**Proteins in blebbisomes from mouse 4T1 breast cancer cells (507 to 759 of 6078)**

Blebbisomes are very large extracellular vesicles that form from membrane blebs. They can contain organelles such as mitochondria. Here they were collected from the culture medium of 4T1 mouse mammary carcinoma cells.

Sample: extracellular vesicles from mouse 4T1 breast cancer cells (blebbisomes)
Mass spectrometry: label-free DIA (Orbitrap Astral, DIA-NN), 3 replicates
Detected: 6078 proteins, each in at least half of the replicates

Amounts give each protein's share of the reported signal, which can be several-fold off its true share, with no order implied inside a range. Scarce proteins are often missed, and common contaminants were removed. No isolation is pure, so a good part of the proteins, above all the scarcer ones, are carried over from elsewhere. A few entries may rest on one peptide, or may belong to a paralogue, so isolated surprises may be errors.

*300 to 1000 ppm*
Abcb7 (Iron-sulfur clusters transporter ABCB7, mitochondrial) [Q61102]: annotated in: mitochondrion
Acadvl (Very long-chain specific acyl-CoA dehydrogenase, mitochondrial) [P50544]: annotated in: mitochondrion
Arpc5l (Actin-related protein 2/3 complex subunit 5-like protein) [Q9D898]: annotated in: cytoplasm and cytoskeleton
Atp5mg (ATP synthase F(0) complex subunit g, mitochondrial) [Q9CPQ8]: annotated in: mitochondrion
Capg (Macrophage-capping protein) [P24452]: annotated in: nucleus and cytoplasm
Capns1 (Calpain small subunit 1) [O88456]: annotated in: cytoplasm and cell membrane
Cdh1 (Cadherin-1) [P09803]: annotated in: cell junction and adherens junction
Ckap4 (Cytoskeleton-associated protein 4) [Q8BMK4]: annotated in: endoplasmic reticulum and cell membrane
Colgalt1 (Procollagen galactosyltransferase 1) [Q8K297]: annotated in: endoplasmic reticulum
Cpd (Carboxypeptidase D) [O89001]: annotated in: cell membrane
Dap3 (Small ribosomal subunit protein mS29) [Q9ER88]: annotated in: mitochondrion
Etfa (Electron transfer flavoprotein subunit alpha, mitochondrial) [Q99LC5]: annotated in: mitochondrion
Gcat (2-amino-3-ketobutyrate coenzyme A ligase, mitochondrial) [O88986]: annotated in: mitochondrion and nucleus
Gdi2 (Rab GDP dissociation inhibitor beta) [Q61598]: annotated in: cytoplasm and membrane
Glrx5 (Glutaredoxin-related protein 5, mitochondrial) [Q80Y14]: annotated in: mitochondrion
Gsr (Glutathione reductase, mitochondrial) [P47791]: annotated in: mitochondrion and cytoplasm
Hibadh (3-hydroxyisobutyrate dehydrogenase, mitochondrial) [Q99L13]: annotated in: mitochondrion
Hmox2 (Heme oxygenase 2) [O70252]: annotated in: microsome membrane and endoplasmic reticulum
Hnrnpab (Heterogeneous nuclear ribonucleoprotein A/B) [Q99020]: annotated in: nucleus and cytoplasm
Ifitm3 (Interferon-induced transmembrane protein 3) [Q9CQW9]: annotated in: cell membrane and late endosome membrane
Ipo5 (Importin-5) [Q8BKC5]: annotated in: cytoplasm and nucleus
Lasp1 (LIM and SH3 domain protein 1) [Q61792]: annotated in: cytoplasm and cell cortex
Lbr (Delta(14)-sterol reductase LBR) [Q3U9G9]: annotated in: nucleus and cytoplasm
Ldhb (L-lactate dehydrogenase B chain) [P16125]: annotated in: cytoplasm and mitochondrion
Lrrc8c (Volume-regulated anion channel subunit LRRC8C) [Q8R502]: annotated in: cell membrane and endoplasmic reticulum
Micos13 (MICOS complex subunit MIC13) [Q8R404]: annotated in: mitochondrion
Mrpl39 (Large ribosomal subunit protein mL39) [Q9JKF7]: annotated in: mitochondrion
Mrps35 (Small ribosomal subunit protein mS35) [Q8BJZ4]: annotated in: mitochondrion
Ndufb6 (NADH dehydrogenase [ubiquinone] 1 beta subcomplex subunit 6) [Q3UIU2]: annotated in: mitochondrion
Ndufs5 (NADH dehydrogenase [ubiquinone] iron-sulfur protein 5) [Q99LY9]: annotated in: mitochondrion
Nln (Neurolysin, mitochondrial) [Q91YP2]: annotated in: mitochondrion and cytoplasm
Opa1 (Dynamin-like GTPase OPA1, mitochondrial) [P58281]: annotated in: mitochondrion
Pitrm1 (Presequence protease, mitochondrial) [Q8K411]: annotated in: mitochondrion
Plgrkt (Plasminogen receptor (KT)) [Q9D3P8]: annotated in: cell membrane
Pmpcb (Mitochondrial-processing peptidase subunit beta) [Q9CXT8]: annotated in: mitochondrion
Prps1 (Ribose-phosphate pyrophosphokinase 1) [Q9D7G0]
Ptcd3 (Small ribosomal subunit protein mS39) [Q14C51]: annotated in: mitochondrion
Ptk7 (Inactive tyrosine-protein kinase 7) [Q8BKG3]: annotated in: membrane and cell junction
Rps19 (Small ribosomal subunit protein eS19) [Q9CZX8]: annotated in: cytoplasm and nucleus
Scarb1 (Scavenger receptor class B member 1) [Q61009]: annotated in: cell membrane and membrane
Scarb2 (Lysosome membrane protein 2) [O35114]: annotated in: lysosome
Sptbn1 (Spectrin beta chain, non-erythrocytic 1) [Q62261]: annotated in: cytoplasm and cytoskeleton
Tcp1 (T-complex protein 1 subunit alpha) [P11983]: annotated in: cytoplasm and cytosol
Timm13 (Mitochondrial import inner membrane translocase subunit Tim13) [P62075]: annotated in: mitochondrion
Timm22 (Mitochondrial import inner membrane translocase subunit Tim22) [Q9CQ85]: annotated in: mitochondrion
Tln1 (Talin-1) [P26039]: annotated in: cell projection and ruffle membrane
Tmx1 (Thioredoxin-related transmembrane protein 1) [Q8VBT0]: annotated in: endoplasmic reticulum and mitochondrion
Tmx3 (Protein disulfide-isomerase TMX3) [Q8BXZ1]: annotated in: endoplasmic reticulum
Tubb4a (Tubulin beta-4A chain) [Q9D6F9]: annotated in: cytoplasm and cytoskeleton
Ube2d3 (Ubiquitin-conjugating enzyme E2 D3) [P61079]: annotated in: cell membrane and endosome membrane
Uggt1 (UDP-glucose:glycoprotein glucosyltransferase 1) [Q6P5E4]: annotated in: endoplasmic reticulum
Vps26a (Vacuolar protein sorting-associated protein 26A) [P40336]: annotated in: cytoplasm and endosome membrane

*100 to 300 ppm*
Aars1 (Alanine--tRNA ligase, cytoplasmic) [Q8BGQ7]: annotated in: cytoplasm and nucleus
Abcb10 (ATP-binding cassette sub-family B member 10, mitochondrial) [Q9JI39]: annotated in: mitochondrion
Abcb1b (ATP-dependent translocase ABCB1) [P06795]: annotated in: cell membrane and apical cell membrane
Acsl4 (Long-chain-fatty-acid--CoA ligase 4) [Q9QUJ7]: annotated in: mitochondrion and peroxisome
Acta1 (Actin, alpha skeletal muscle) [P68134]: annotated in: cytoplasm and cytoskeleton
Adpgk (ADP-dependent glucokinase) [Q8VDL4]: annotated in: secreted
Adss2 (Adenylosuccinate synthetase isozyme 2) [P46664]: annotated in: cytoplasm and mitochondrion
Afg3l1 (Mitochondrial inner membrane m-AAA protease component AFG3L1) [Q920A7]: annotated in: mitochondrion
Agps (Alkyldihydroxyacetonephosphate synthase, peroxisomal) [Q8C0I1]: annotated in: peroxisome
Ak3 (GTP:AMP phosphotransferase AK3, mitochondrial) [Q9WTP7]: annotated in: mitochondrion
Ak4 (Adenylate kinase 4, mitochondrial) [Q9WUR9]: annotated in: mitochondrion
Alg5 (Dolichyl-phosphate beta-glucosyltransferase) [Q9DB25]: annotated in: endoplasmic reticulum
Arl1 (ADP-ribosylation factor-like protein 1) [P61211]: annotated in: Golgi and membrane
Asns (Asparagine synthetase [glutamine-hydrolyzing]) [Q61024]
Asph (Aspartyl/asparaginyl beta-hydroxylase) [Q8BSY0]: annotated in: endoplasmic reticulum and sarcoplasmic reticulum membrane
Atic (Bifunctional purine biosynthesis protein ATIC) [Q9CWJ9]: annotated in: cytoplasm and cytosol
Atp6v0a1 (V-type proton ATPase 116 kDa subunit a 1) [Q9Z1G4]: annotated in: cytoplasmic vesicle and clathrin-coated vesicle membrane
Cars2 (Probable cysteine--tRNA ligase, mitochondrial) [Q8BYM8]: annotated in: mitochondrion
Cbr2 (Carbonyl reductase [NADPH] 2) [P08074]: annotated in: mitochondrion
Ccdc47 (PAT complex subunit CCDC47) [Q9D024]: annotated in: endoplasmic reticulum and rough endoplasmic reticulum membrane
Cct5 (T-complex protein 1 subunit epsilon) [P80316]: annotated in: cytoplasm and cytoskeleton
Cdcp1 (CUB domain-containing protein 1) [Q5U462]: annotated in: cell membrane
Cept1 (Choline/ethanolaminephosphotransferase 1) [Q8BGS7]: annotated in: endoplasmic reticulum and nucleus
Chchd3 (MICOS complex subunit Mic19) [Q9CRB9]: annotated in: mitochondrion and cytoplasm
Cldn4 (Claudin-4) [O35054]: annotated in: cell junction and tight junction
Clic4 (Chloride intracellular channel protein 4) [Q9QYB1]: annotated in: cytoplasm and cytoskeleton
Clpx (ATP-dependent clpX-like chaperone, mitochondrial) [Q9JHS4]: annotated in: mitochondrion
Cnn3 (Calponin-3) [Q9DAW9]
Cnnm4 (Metal transporter CNNM4) [Q69ZF7]: annotated in: cell membrane
Comtd1 (Catechol O-methyltransferase domain-containing protein 1) [Q8BIG7]: annotated in: membrane
Copa (Coatomer subunit alpha) [Q8CIE6]: annotated in: cytoplasm and Golgi
Coq9 (Ubiquinone biosynthesis protein COQ9, mitochondrial) [Q8K1Z0]: annotated in: mitochondrion
Cpox (Oxygen-dependent coproporphyrinogen-III oxidase, mitochondrial) [P36552]: annotated in: mitochondrion
Csnk2b (Casein kinase II subunit beta) [P67871]: annotated in: nucleus
Cttn (Src substrate cortactin) [Q60598]: annotated in: cytoplasm and cytoskeleton
Cyfip1 (Cytoplasmic FMR1-interacting protein 1) [Q7TMB8]: annotated in: cytoplasm and perinuclear region
Cyrib (CYFIP-related Rac1 interactor B) [Q921M7]: annotated in: membrane and mitochondrion
Cystm1 (Cysteine-rich and transmembrane domain-containing protein 1) [Q8K353]: annotated in: membrane
Ddx3x (ATP-dependent RNA helicase DDX3X) [Q62167]: annotated in: cell membrane and nucleus
Dhrs7b (Dehydrogenase/reductase SDR family member 7B) [Q99J47]: annotated in: endoplasmic reticulum
Dnajc19 (Mitochondrial import inner membrane translocase subunit TIM14) [Q9CQV7]: annotated in: mitochondrion
Dock9 (Dedicator of cytokinesis protein 9) [Q8BIK4]: annotated in: endomembrane system
Echdc2 (Enoyl-CoA hydratase domain-containing protein 2, mitochondrial) [Q3TLP5]: annotated in: mitochondrion
Eif2s1 (Eukaryotic translation initiation factor 2 subunit 1) [Q6ZWX6]: annotated in: cytoplasm and stress granule
Eif3a (Eukaryotic translation initiation factor 3 subunit A) [P23116]: annotated in: cytoplasm and cytoskeleton
Eif3b (Eukaryotic translation initiation factor 3 subunit B) [Q8JZQ9]: annotated in: cytoplasm and stress granule
Eif3e (Eukaryotic translation initiation factor 3 subunit E) [P60229]: annotated in: cytoplasm and nucleus
Eif3f (Eukaryotic translation initiation factor 3 subunit F) [Q9DCH4]: annotated in: cytoplasm
Eif3k (Eukaryotic translation initiation factor 3 subunit K) [Q9DBZ5]: annotated in: nucleus and cytoplasm
Eif4g1 (Eukaryotic translation initiation factor 4 gamma 1) [Q6NZJ6]: annotated in: cytoplasm and nucleus
Emc3 (ER membrane protein complex subunit 3) [Q99KI3]: annotated in: endoplasmic reticulum
Emc8 (ER membrane protein complex subunit 8) [O70378]: annotated in: endoplasmic reticulum
Erlin1 (Erlin-1) [Q91X78]: annotated in: endoplasmic reticulum
Ermp1 (Endoplasmic reticulum metallopeptidase 1) [Q3UVK0]: annotated in: endoplasmic reticulum
Ero1a (ERO1-like protein alpha) [Q8R180]: annotated in: endoplasmic reticulum and Golgi
Esd (S-formylglutathione hydrolase) [Q9R0P3]: annotated in: cytoplasm and cytoplasmic vesicle
Ethe1 (Persulfide dioxygenase ETHE1, mitochondrial) [Q9DCM0]: annotated in: cytoplasm and nucleus
Fam177a1 (Protein FAM177A1) [Q8BR63]
Farp1 (FERM, ARHGEF and pleckstrin domain-containing protein 1) [F8VPU2]: annotated in: cell membrane and synapse
Fkbp11 (Peptidyl-prolyl cis-trans isomerase FKBP11) [Q9D1M7]: annotated in: membrane
Flnc (Filamin-C) [Q8VHX6]: annotated in: cytoplasm and membrane
Flot1 (Flotillin-1) [O08917]: annotated in: cell membrane and endosome
Flot2 (Flotillin-2) [Q60634]: annotated in: cell membrane and membrane
FRRS1 (Ferric-chelate reductase 1) [Q8K385]: annotated in: membrane
Ftl1 (Ferritin light chain 1) [P29391]: annotated in: cytoplasm and cytoplasmic vesicle
Gars1 (Glycine--tRNA ligase) [Q9CZD3]: annotated in: cytoplasm and mitochondrion
Glg1 (Golgi apparatus protein 1) [Q61543]: annotated in: cell membrane and Golgi
Glmp (Glycosylated lysosomal membrane protein) [Q9JHJ3]: annotated in: lysosome
Glo1 (Lactoylglutathione lyase) [Q9CPU0]
Gna13 (Guanine nucleotide-binding protein subunit alpha-13) [P27601]: annotated in: membrane and melanosome
Gnaq (Guanine nucleotide-binding protein G(q) subunit alpha) [P21279]: annotated in: cell membrane and Golgi
Golga7 (Golgin subfamily A member 7) [Q91W53]: annotated in: Golgi
Gsto1 (Glutathione S-transferase omega-1) [O09131]: annotated in: cytoplasm and cytosol
H1-2 (Histone H1.2) [P15864]: annotated in: nucleus and chromosome
Hccs (Holocytochrome c-type synthase) [P53702]: annotated in: mitochondrion and membrane
Hk1 (Hexokinase-1) [P17710]: annotated in: mitochondrion and cytoplasm
Hnrnpa1 (Heterogeneous nuclear ribonucleoprotein A1) [P49312]: annotated in: nucleus and cytoplasm
Hsd17b4 (Peroxisomal multifunctional enzyme type 2) [P51660]: annotated in: peroxisome
Hsd17b8 ((3R)-3-hydroxyacyl-CoA dehydrogenase) [P50171]: annotated in: mitochondrion
Hspa4 (Heat shock 70 kDa protein 4) [Q61316]: annotated in: cytoplasm
Htra2 (Serine protease HTRA2, mitochondrial) [Q9JIY5]: annotated in: mitochondrion
Ide (Insulin-degrading enzyme) [Q9JHR7]: annotated in: cytoplasm and cytosol
Idh3g (Isocitrate dehydrogenase [NAD] subunit gamma 1, mitochondrial) [P70404]: annotated in: mitochondrion
Igf2r (Cation-independent mannose-6-phosphate receptor) [Q07113]: annotated in: Golgi and endosome membrane
Itga5 (Integrin alpha-5) [P11688]: annotated in: cell membrane and cell junction
Itgb6 (Integrin beta-6) [Q9Z0T9]: annotated in: cell membrane and cell junction
Kars1 (Lysine--tRNA ligase) [Q99MN1]: annotated in: cytoplasm and cytosol
Kpna2 (Importin subunit alpha-1) [P52293]: annotated in: cytoplasm and nucleus
Kpna3 (Importin subunit alpha-4) [O35344]: annotated in: cytoplasm and nucleus
Lamb1 (Laminin subunit beta-1) [P02469]: annotated in: secreted and extracellular space
Lamp2 (Lysosome-associated membrane glycoprotein 2) [P17047]: annotated in: lysosome and endosome membrane
Lin7c (Protein lin-7 homolog C) [O88952]: annotated in: cell membrane and basolateral cell membrane
Manf (Mesencephalic astrocyte-derived neurotrophic factor) [Q9CXI5]: annotated in: secreted and endoplasmic reticulum
Mat2a (S-adenosylmethionine synthase isoform type-2) [Q3THS6]
Me2 (NAD-dependent malic enzyme, mitochondrial) [Q99KE1]: annotated in: mitochondrion
Mgst3 (Glutathione S-transferase 3, mitochondrial) [Q9CPU4]: annotated in: mitochondrion
Mob1b (MOB kinase activator 1B) [Q8BPB0]: annotated in: cytoplasm and nucleus
Mrpl10 (Large ribosomal subunit protein uL10m) [Q3TBW2]: annotated in: mitochondrion
Mrpl11 (Large ribosomal subunit protein uL11m) [Q9CQF0]: annotated in: mitochondrion
Mrpl17 (Large ribosomal subunit protein bL17m) [Q9D8P4]: annotated in: mitochondrion
Mrpl21 (Large ribosomal subunit protein bL21m) [Q9D1N9]: annotated in: mitochondrion
Mrpl22 (Large ribosomal subunit protein uL22m) [Q8BU88]: annotated in: mitochondrion
Mrpl24 (Large ribosomal subunit protein uL24m) [Q9CQ06]: annotated in: mitochondrion
Mrpl28 (Large ribosomal subunit protein bL28m) [Q9D1B9]: annotated in: mitochondrion
Mrpl38 (Large ribosomal subunit protein mL38) [Q8K2M0]: annotated in: mitochondrion
Mrpl4 (Large ribosomal subunit protein uL4m) [Q9DCU6]: annotated in: mitochondrion
Mrpl50 (Large ribosomal subunit protein mL50) [Q8VDT9]: annotated in: mitochondrion
Mrps23 (Small ribosomal subunit protein mS23) [Q8VE22]: annotated in: mitochondrion
Mt-Cyb (Cytochrome b) [P00158]: annotated in: mitochondrion
Mtnd1 (NADH-ubiquinone oxidoreductase chain 1) [P03888]: annotated in: mitochondrion
Myh14 (Myosin-14) [Q6URW6]
Myo1b (Unconventional myosin-Ib) [P46735]
Myo1e (Unconventional myosin-Ie) [E9Q634]: annotated in: cytoplasm and cell junction
Naca (Nascent polypeptide-associated complex subunit alpha, muscle-specific form) [P70670]: annotated in: cytoplasm and nucleus
Naxe (NAD(P)H-hydrate epimerase) [Q8K4Z3]: annotated in: mitochondrion and secreted
Nceh1 (Neutral cholesterol ester hydrolase 1) [Q8BLF1]: annotated in: cell membrane and microsome
Ncln (BOS complex subunit NCLN) [Q8VCM8]: annotated in: endoplasmic reticulum
Ndufa11 (NADH dehydrogenase [ubiquinone] 1 alpha subcomplex subunit 11) [Q9D8B4]: annotated in: mitochondrion
Ndufa12 (NADH dehydrogenase [ubiquinone] 1 alpha subcomplex subunit 12) [Q7TMF3]: annotated in: mitochondrion
Ndufb7 (NADH dehydrogenase [ubiquinone] 1 beta subcomplex subunit 7) [Q9CR61]: annotated in: mitochondrion
Nfu1 (NFU1 iron-sulfur cluster scaffold homolog, mitochondrial) [Q9QZ23]: annotated in: mitochondrion and cytoplasm
Nomo1 (BOS complex subunit NOMO1) [Q6GQT9]: annotated in: endoplasmic reticulum
Ola1 (Obg-like ATPase 1) [Q9CZ30]: annotated in: cytoplasm and nucleus
Otub1 (Ubiquitin thioesterase OTUB1) [Q7TQI3]: annotated in: cytoplasm
Pafah1b2 (Platelet-activating factor acetylhydrolase IB subunit alpha2) [Q61206]: annotated in: cytoplasm
Pafah1b3 (Platelet-activating factor acetylhydrolase IB subunit alpha1) [Q61205]: annotated in: cytoplasm
Paics (Bifunctional phosphoribosylaminoimidazole carboxylase/phosphoribosylaminoimidazole succinocarboxamide synthetase) [Q9DCL9]
Pcyox1 (Prenylcysteine oxidase 1) [Q9CQF9]: annotated in: lysosome
Pdcd6ip (Programmed cell death 6-interacting protein) [Q9WU78]: annotated in: cytoplasm and cytosol
Pgam5 (Serine/threonine-protein phosphatase PGAM5, mitochondrial) [Q8BX10]: annotated in: mitochondrion
Pgd (6-phosphogluconate dehydrogenase, decarboxylating) [Q9DCD0]: annotated in: cytoplasm
Pigs (GPI-anchor transamidase component PIGS) [Q6PD26]: annotated in: endoplasmic reticulum
Plod3 (Multifunctional procollagen lysine hydroxylase and glycosyltransferase LH3) [Q9R0E1]: annotated in: rough endoplasmic reticulum and endoplasmic reticulum
Ppa1 (Inorganic pyrophosphatase) [Q9D819]: annotated in: cytoplasm
Ppa2 (Inorganic pyrophosphatase 2, mitochondrial) [Q91VM9]: annotated in: mitochondrion
Ppid (Peptidyl-prolyl cis-trans isomerase D) [Q9CR16]: annotated in: cytoplasm and nucleus
Ppp1ca (Serine/threonine-protein phosphatase PP1-alpha catalytic subunit) [P62137]: annotated in: cytoplasm and nucleus
Ppp3ca (Protein phosphatase 3 catalytic subunit alpha) [P63328]: annotated in: cytoplasm and cell membrane
Preb (Guanine nucleotide-exchange factor SEC12) [Q9WUQ2]: annotated in: endoplasmic reticulum and nucleus
Psap (Prosaposin) [Q61207]: annotated in: secreted and lysosome
Psma6 (Proteasome subunit alpha type-6) [Q9QUM9]: annotated in: cytoplasm and nucleus
Psma7 (Proteasome subunit alpha type-7) [Q9Z2U0]: annotated in: cytoplasm and nucleus
Psmd2 (26S proteasome non-ATPase regulatory subunit 2) [Q8VDM4]
Psmd6 (26S proteasome non-ATPase regulatory subunit 6) [Q99JI4]
Psmd8 (26S proteasome non-ATPase regulatory subunit 8) [Q9CX56]
Ptgfrn (Prostaglandin F2 receptor negative regulator) [Q9WV91]: annotated in: endoplasmic reticulum and Golgi
Rab1a (Ras-related protein Rab-1A) [P62821]: annotated in: Golgi and endoplasmic reticulum
Rdh11 (Retinol dehydrogenase 11) [Q9QYF1]: annotated in: endoplasmic reticulum
Rdx (Radixin) [P26043]: annotated in: cell membrane and cytoplasm
Rer1 (Protein RER1) [Q9CQU3]: annotated in: Golgi
Rhoc (Rho-related GTP-binding protein RhoC) [Q62159]: annotated in: cell membrane and cleavage furrow
Rpl11 (Large ribosomal subunit protein uL5) [Q9CXW4]: annotated in: nucleus and nucleolus
Rpl15 (Large ribosomal subunit protein eL15) [Q9CZM2]: annotated in: cytoplasm
Rpl18a (Large ribosomal subunit protein eL20) [P62717]: annotated in: cytoplasm
Rpl31 (Large ribosomal subunit protein eL31) [P62900]: annotated in: cytoplasm
Rpl34 (Large ribosomal subunit protein eL34) [Q9D1R9]: annotated in: cytoplasm and cytosol
Rps10 (Small ribosomal subunit protein eS10) [P63325]: annotated in: cytoplasm and nucleus
Rps20 (Small ribosomal subunit protein uS10) [P60867]: annotated in: cytoplasm
Rps23 (Small ribosomal subunit protein uS12) [P62267]: annotated in: cytoplasm and cytosol
Rps3a (Small ribosomal subunit protein eS1) [P97351]: annotated in: cytoplasm and nucleus
Rps5 (Small ribosomal subunit protein uS7) [P97461]: annotated in: cytoplasm and nucleus
Rps6 (Small ribosomal subunit protein eS6) [P62754]: annotated in: cytoplasm and nucleus
Rps8 (Small ribosomal subunit protein eS8) [P62242]: annotated in: cytoplasm and membrane
Ruvbl2 (RuvB-like 2) [Q9WTM5]: annotated in: nucleus and nucleoplasm
S100a11 (Protein S100-A11) [P50543]: annotated in: cytoplasm and nucleus
S100a4 (Protein S100-A4) [P07091]: annotated in: secreted and nucleus
Sacm1l (Phosphatidylinositol-3-phosphatase SAC1) [Q9EP69]: annotated in: endoplasmic reticulum and Golgi
Sccpdh (Saccharopine dehydrogenase-like oxidoreductase) [Q8R127]
Sdcbp (Syntenin-1) [O08992]: annotated in: cell junction and focal adhesion
Selenoi (Ethanolaminephosphotransferase 1) [Q80TA1]: annotated in: endoplasmic reticulum
Septin2 (Septin-2) [P42208]: annotated in: cytoplasm and cytoskeleton
Septin7 (Septin-7) [O55131]: annotated in: cytoplasm and chromosome
Serinc1 (Serine incorporator 1) [Q9QZI8]: annotated in: endoplasmic reticulum
Set (Protein SET) [Q9EQU5]: annotated in: cytoplasm and cytosol
Spcs3 (Signal peptidase complex subunit 3) [Q6ZWQ7]: annotated in: endoplasmic reticulum
Sqor (Sulfide:quinone oxidoreductase, mitochondrial) [Q9R112]: annotated in: mitochondrion
Srprb (Signal recognition particle receptor subunit beta) [P47758]: annotated in: endoplasmic reticulum
St13 (Hsc70-interacting protein) [Q99L47]: annotated in: cytoplasm
Stom (Stomatin) [P54116]: annotated in: cell membrane and cytoplasm
Stt3b (Dolichyl-diphosphooligosaccharide--protein glycosyltransferase subunit STT3B) [Q3TDQ1]: annotated in: endoplasmic reticulum
Syncrip (Heterogeneous nuclear ribonucleoprotein Q) [Q7TMK9]: annotated in: nucleus and nucleoplasm
Syngr1 (Synaptogyrin-1) [O55100]: annotated in: cytoplasmic vesicle and secretory vesicle
Tacstd2 (Tumor-associated calcium signal transducer 2) [Q8BGV3]: annotated in: membrane
Tars2 (Threonine--tRNA ligase, mitochondrial) [Q3UQ84]: annotated in: mitochondrion
Tbrg4 (FAST kinase domain-containing protein 4) [Q91YM4]: annotated in: mitochondrion
Tfam (Transcription factor A, mitochondrial) [P40630]: annotated in: mitochondrion and nucleus
Timm8a1 (Mitochondrial import inner membrane translocase subunit Tim8 A) [Q9WVA2]: annotated in: mitochondrion
Tm9sf3 (Transmembrane 9 superfamily member 3) [Q9ET30]: annotated in: membrane
Tmem126a (Transmembrane protein 126A) [Q9D8Y1]: annotated in: mitochondrion
Tmem160 (Transmembrane protein 160) [Q9D938]: annotated in: mitochondrion
Tmem167a (Protein kish-A) [Q9CR64]: annotated in: Golgi
Tmprss11e (Transmembrane protease serine 11E) [Q5S248]: annotated in: cell membrane and secreted
Tomm22 (Mitochondrial import receptor subunit TOM22 homolog) [Q9CPQ3]: annotated in: mitochondrion
Tpt1 (Translationally-controlled tumor protein) [P63028]: annotated in: cytoplasm
Tram1 (Translocating chain-associated membrane protein 1) [Q91V04]: annotated in: endoplasmic reticulum
Trmu (Mitochondrial tRNA-specific 2-thiouridylase 1) [Q9DAT5]: annotated in: mitochondrion
Tuba3a (Tubulin alpha-3 chain) [P05214]: annotated in: cytoplasm and cytoskeleton
Txnrd1 (Thioredoxin reductase 1, cytoplasmic) [Q9JMH6]: annotated in: cytoplasm
Uba1 (Ubiquitin-like modifier-activating enzyme 1) [Q02053]: annotated in: cytoplasm and mitochondrion
Ybx1 (Y-box-binding protein 1) [P62960]: annotated in: cytoplasm and nucleus
Zmpste24 (CAAX prenyl protease 1 homolog) [Q80W54]: annotated in: endoplasmic reticulum and nucleus